Homo sapiens CHST14 Carbohydrate sulfotransferase 14 [Q8NCH0] (entries 1 to 186 of 372)

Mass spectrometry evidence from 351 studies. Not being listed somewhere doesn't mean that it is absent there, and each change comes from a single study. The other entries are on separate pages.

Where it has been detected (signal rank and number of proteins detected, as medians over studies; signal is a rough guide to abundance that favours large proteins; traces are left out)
lens capsule; #20 of 680 (2 studies, 19 to 22)
anterior lens capsule; #240 of 5500 (1 study)
meninges; #320 of 3100 (1 study)
DKFZ-BT40 cells; #750 of 5600 (1 study)
nucleus pulposus; #360 of 830 (1 study)
inner annulus fibrosus; #410 of 970 (1 study)
NP/inner annulus fibrosus; #430 of 990 (1 study)
DKFZ-BT66 cells; #1100 of 5700 (1 study)
blood outgrowth endothelial cells; #1700 of 8300 (1 study)
outer annulus fibrosus; #730 of 1500 (1 study)
aortic endothelial cells; #1700 of 8600 (1 study)
ovary; #900 of 2300 (1 study)
PEO1 cells; #1600 of 6300 (1 study)
lung endothelial cells; #1900 of 8500 (1 study)
brain endothelial cells; #1900 of 8500 (1 study)
iPSC-derived cardioids; #1400 of 4600 (1 study)
kidney endothelial cells; #1900 of 8500 (1 study)
temporal artery; #1400 of 4200 (1 study)
liver endothelial cells; #1900 of 8400 (1 study)
aortic valve; #1300 of 3800 (1 study)
cardiac endothelial cells; #2000 of 8400 (1 study)
occipital artery; #1500 of 4200 (1 study)
aqueous humor; #890 of 1500 (2 studies, 680 to 1100)
articular chondrocytes; #2000 of 7200 (1 study)
U-87 MG cells; #1700 of 5400 (2 studies, 880 to 2600)
IMR-90 cells; #2100 of 7500 (1 study)
MO3.13 cells; #1000 of 1600 (1 study)
carotid atherosclerotic plaque; #1700 of 4400 (1 study)
mitral valve; #1400 of 3000 (1 study)
thoracic aorta; #2100 of 6800 (1 study)
Ewing sarcoma cells; #2300 of 7300 (1 study)
NCI-H2030 cells; #2100 of 6200 (1 study)
hepatic stellate cells; #2200 of 6400 (1 study)
SaOS-2 cells; #2400 of 7000 (1 study)
hTERT RPE-1 cells; #2600 of 7800 (2 studies, 1800 to 3300)
infrarenal aorta; #1400 of 2300 (1 study)
cartilage chondrocytes; #1700 of 3100 (1 study)
bile duct; #2000 of 4600 (1 study)
H4 cells; #2100 of 5100 (1 study)
OV231 cells; #2600 of 7200 (1 study)
astrocytes; #2300 of 5600 (1 study)
proximal tubular epithelial cells; #2500 of 6400 (1 study)
liver sinusoidal endothelial cells; #2600 of 6800 (1 study)
bone marrow stromal stem cells; #1900 of 3700 (1 study)
skin fibroblasts; #2400 of 5700 (3 studies, 2100 to 2800)
SKOV3-IP1 cells; #2500 of 6300 (1 study)
astrocytes (Homo sapiens with Human immunodeficiency virus 1 with Severe acute respiratory syndrome coronavirus 2); #2400 of 5600 (1 study)
gingival fibroblasts (Homo sapiens with Human alphaherpesvirus 1); #2300 of 5200 (1 study)
HT-1080 cells; #3200 of 8500 (2 studies, 2900 to 3400)
cardiac organoids; #2400 of 5000 (2 studies, 990 to 3900)
astrocytes (Homo sapiens with Severe acute respiratory syndrome coronavirus 2); #2600 of 5600 (1 study)
pheochromocytoma cells; #2100 of 3600 (1 study)
placenta barrier model; #2900 of 7000 (1 study)
craniopharyngioma; #2100 of 3600 (1 study)
midbrain organoids; #2800 of 6300 (1 study)
TIG-3 cells; #2900 of 6700 (1 study)
D283 Med cells; #3500 of 9600 (1 study)
HSMM-C3 cells; #2300 of 4100 (1 study)
LGG275 astrocytoma cells; #2700 of 5300 (1 study)
CHME3 cells; #2200 of 3800 (1 study)
sperm; #2600 of 5000 (3 studies, 2500 to 4700)
1BR3-hTERT cells; #3200 of 7400 (1 study)
SU.86.86 cells; #3300 of 7900 (1 study)
iPSC-derived endothelial cells; #3100 of 6700 (1 study)
fibroblasts; #3100 of 6800 (5 studies, 2400 to 4100)
22Rv1 cells; #3100 of 6300 (4 studies, 2100 to 4200)
EA.hy926 cells; #3400 of 7900 (2 studies, 2400 to 4500)
iPSC-derived myoblasts; #2900 of 5700 (1 study)
HUVEC; #3400 of 7500 (4 studies, 1800 to 4400)
liver; #2700 of 4700 (2 studies, 2200 to 3200)
RPE-1 cells; #2700 of 4600 (1 study)
breast tumor; #3300 of 6700 (1 study)
A431 cells; #3600 of 8000 (2 studies)
MEL202 R625G-DEG cells; #3600 of 7900 (1 study)
THP-1 cells; #3000 of 5500 (4 studies, 2600 to 4900)
LNCaP cells; #3000 of 5300 (2 studies, 1700 to 4200)
brain microvascular endothelial cells; #3100 of 5900 (2 studies, 2800 to 3400)
fibroblasts (Homo sapiens with Murine respirovirus); #3500 of 7300 (1 study)
iPSC-derived cardiac cells; #3400 of 6800 (1 study)
UM-UC-3 cells; #2900 of 5200 (1 study)
iPSC-derived cardiomyocytes; #3800 of 8500 (2 studies, 3000 to 4600)
skull; #2700 of 4200 (2 studies, 1800 to 3600)
U937 cells; #2900 of 4900 (1 study)
cholangiocytes; #3600 of 7500 (1 study)
SK-MEL-147 cells; #3800 of 8000 (1 study)
dermal fibroblasts; #3300 of 6100 (4 studies, 2100 to 3600)
MelJuSo cells; #3500 of 6700 (1 study)
RH36 cells; #2800 of 4300 (1 study)
KYSE-270 cells; #3900 of 8300 (1 study)
endothelial colony forming cells; #4000 of 8300 (1 study)
HFFF2 cells; #3600 of 6700 (1 study)
Hep3B2.1-7 cells; #3600 of 6600 (1 study)
Merkel cell carcinoma xenograft tumor (Homo sapiens with Mus musculus); #4600 of 11000 (1 study)
trophectoderm-like cells; #4100 of 8600 (1 study)
LX-2 cells; #3800 of 7300 (2 studies, 3800 to 3900)
N/TERT-1 keratinocytes; #3700 of 6900 (1 study)
1321N1 cells; #4700 of 11000 (1 study)
ovarian tumor; #3900 of 7300 (1 study)
Hs 578T cells; #3400 of 5600 (2 studies, 2800 to 4000)
OVCAR-3 cells; #4200 of 8700 (2 studies, 3000 to 5400)
COR-L24 cells; #4200 of 8500 (1 study)
kidney organoids; #3000 of 4200 (1 study)
HAP1 cells; #3900 of 7200 (7 studies, 3500 to 4600)
NB1 cells; #4200 of 8300 (2 studies, 3400 to 4900)
LPS141 cells; #3700 of 6600 (1 study)
T47D cells; #3500 of 5900 (1 study)
MFM223 and MDA-MB-231 cells; #3800 of 6900 (1 study)
cultured cancer cells; #4200 of 8300 (1 study)
skull bone marrow; #3000 of 4300 (1 study)
MCF-7 cells; #4000 of 7600 (6 studies, 2900 to 5500)
valve interstitial cells; #4000 of 7600 (1 study)
pluripotent stem cells; #3500 of 5600 (1 study)
SK-MEL-28 cells; #4800 of 11000 (1 study)
HFF-1 cells; #3900 of 7200 (2 studies, 3300 to 4600)
dermal lymphatic endothelial cells; #3200 of 4600 (1 study)
Huh7 cells (Homo sapiens with MERS coronavirus); #3900 of 6900 (1 study)
iPSC-derived neurons; #4000 of 7400 (2 studies, 3300 to 4700)
Ishikawa cells; #3900 of 6800 (1 study)
OV81.2 cells; #4000 of 7200 (1 study)
GAMG cells; #4000 of 7400 (1 study)
OVCAR-8 cells; #3900 of 6600 (1 study)
CD4+ T cells; #4200 of 7700 (1 study)
BE(2)-C cells; #4100 of 7400 (1 study)
iPSC-derived astrocytes; #3900 of 6900 (3 studies, 3600 to 4400)
glioma stem cells; #4400 of 8500 (2 studies, 4100 to 4700)
NCI-H929 cells; #4400 of 8500 (1 study)
glioblastoma cells; #4500 of 8700 (2 studies, 4300 to 4600)
RKO cells; #4100 of 7100 (2 studies, 3800 to 4300)
neural stem cells; #4400 of 8400 (2 studies, 2500 to 6300)
HEK293 cells; #4300 of 7900 (12 studies, middle half 3600 to 5300)
PNT1A cells; #3500 of 5300 (1 study)
leukemic stem/progenitor cells; #4300 of 7800 (1 study)
hESC-derived organoids; #4100 of 7200 (1 study)
Panc-1 cells; #4500 of 8400 (3 studies, 3500 to 5400)
foreskin fibroblasts; #4200 of 7200 (1 study)
A375 cells; #4200 of 7400 (6 studies, 3600 to 5600)
BT-20 cells; #4400 of 8100 (1 study)
HCT116 cells; #4600 of 8800 (4 studies, 1200 to 5700)
GSC456 glioblastoma stem cells; #4100 of 7000 (1 study)
Flp-In T-REx 293 cells; #4500 of 8300 (1 study)
A2780 cells; #4300 of 7600 (2 studies, 4000 to 4600)
induced pluripotent stem cells; #4400 of 7800 (10 studies, middle half 3900 to 4500)
K029A cells; #4000 of 6300 (1 study)
RD cells; #4400 of 7700 (2 studies, 3300 to 5500)
vertebra bone marrow; #3700 of 5400 (1 study)
embryonic stem cells; #4500 of 8100 (4 studies, 3700 to 6000)
BLM cells; #4400 of 7700 (1 study)
DU145 cells; #4000 of 6200 (2 studies, 3500 to 4400)
T-REx-293 cells; #4800 of 8900 (1 study)
TT cells; #4600 of 8100 (1 study)
OECM-1 cells; #4200 of 6700 (1 study)
SH-SY5Y cells; #4600 of 8000 (10 studies, middle half 3600 to 4900)
bone marrow mesenchymal stem cells; #3800 of 5500 (2 studies, 2700 to 4900)
skin tumor; #4100 of 6500 (1 study)
LM2 cells; #4400 of 7400 (1 study)
JJN-3 cells; #4700 of 8400 (1 study)
lentoid bodies; #4800 of 8700 (1 study)
pancreatic islets; #4300 of 6900 (1 study)
293T cells; #4500 of 7600 (1 study)
lymphoma cell lines; #5000 of 9100 (1 study)
MDA-MB-468 cells; #5400 of 11000 (1 study)
osteoblasts; #4400 of 7100 (1 study)
Huh7 cells (Homo sapiens with Severe acute respiratory syndrome coronavirus 2); #4600 of 7600 (1 study)
NCI-H1975 cells; #4700 of 7900 (1 study)
HepG2 cells; #4800 of 8200 (8 studies, middle half 3700 to 5100)
293T cells (Homo sapiens with Severe acute respiratory syndrome coronavirus 2); #4600 of 7600 (1 study)
granulosa cells; #4000 of 5700 (1 study)
WM239A cells; #4500 of 7200 (1 study)
cultured adipocytes; #4100 of 6000 (1 study)
lung; #4500 of 7300 (4 studies, 2100 to 7500)
pancreatic neuroendocrine neoplasm; #4400 of 7000 (1 study)
kidney tubular epithelial cells; #5100 of 9200 (1 study)
Huh7 cells (Homo sapiens with SARS coronavirus); #4300 of 6500 (1 study)
melanoma; #4600 of 7300 (1 study)
MV4-11 cells; #4800 of 8100 (2 studies, 4400 to 5300)
MDA-MB-231 cells; #4500 of 7100 (8 studies, middle half 4000 to 4700)
tumor; #4200 of 6200 (1 study)
ARPE-19 cells; #4900 of 8300 (1 study)
prostate cancer cells; #4900 of 8400 (2 studies, 4200 to 5600)
dermal microvascular endothelial cells; #4300 of 6500 (1 study)
SK-MEL-2 cells; #4800 of 8000 (1 study)
H1299 cells; #4700 of 7500 (2 studies, 4600 to 4800)
Flp-In 293 cells; #4800 of 7700 (1 study)
iPSC-derived astrocytes (Homo sapiens with JC polyomavirus); #4700 of 7600 (1 study)
HEK293T cells; #4800 of 7800 (9 studies, middle half 4500 to 5300)
MAST109 cells; #5100 of 8700 (1 study)